# Spns2 Sphingosine-1-phosphate transporter SPNS2 in Mus musculus

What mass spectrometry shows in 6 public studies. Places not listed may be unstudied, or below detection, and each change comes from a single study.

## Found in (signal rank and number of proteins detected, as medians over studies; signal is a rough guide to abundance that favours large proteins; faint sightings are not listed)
• lung; #5500 of 9700 (1 study)
• kidney glomerulus; #6100 of 8800 (1 study)

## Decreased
• Foxn1 overexpression vs GFP control, both in normoxia, in cultured mouse keratinocytes co-cultured with dermal fibroblasts: 2×
• Foxn1 overexpression vs GFP control, both in hypoxia, in cultured mouse keratinocytes co-cultured with dermal fibroblasts: 1.8×
• anti-THSD7A IgG vs control IgG, in wild-type mice, in isolated glomeruli of mice: 1.9× (n=7)
• Slc6a6 (TauT) knockout vs wild type, in Lin-negative leukemia stem cells sorted from spleens of leukemic mice: 1.7× (n=5)

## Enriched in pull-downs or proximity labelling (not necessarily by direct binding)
• PSD95 intrabody-TurboID vs control TurboID, wild-type mice, 1 month, in biotinylated proteins captured from hippocampal CA1 pyramidal neurons of mice: 3.2× (n=4)
• PSD95 intrabody-TurboID vs control TurboID, AppNL-G-F mice, 1 month, in biotinylated proteins captured from hippocampal CA1 pyramidal neurons of mice: 3.5× (n=4)
• PSD95-TurboID in stratum oriens vs control TurboID, in biotinylated proteins captured from hippocampal CA1 of mice: 5.3× (n=4)
• PSD95-TurboID in stratum radiatum vs control TurboID, in biotinylated proteins captured from hippocampal CA1 of mice: 8.2× (n=4)
• PSD95 intrabody-TurboID vs control TurboID, in biotinylated proteins captured from hippocampal CA1 pyramidal neurons of mice: 2.6× (n=4)

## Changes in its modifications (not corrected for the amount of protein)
• S63 phosphorylation (Q91VM4): JAK2 V617F vs wild-type JAK2, both untreated, in mouse Ba/F3 pro-B cells expressing JAK2: quantified only in V617F untreated (n=4)
• S69 phosphorylation (Q91VM4): EPO vs untreated, wild-type JAK2, in mouse Ba/F3 pro-B cells expressing JAK2: 1.6× higher (n=4)
• T59 phosphorylation (Q91VM4): JAK2 V617F vs wild-type JAK2, both untreated, in mouse Ba/F3 pro-B cells expressing JAK2: quantified only in V617F untreated (n=4)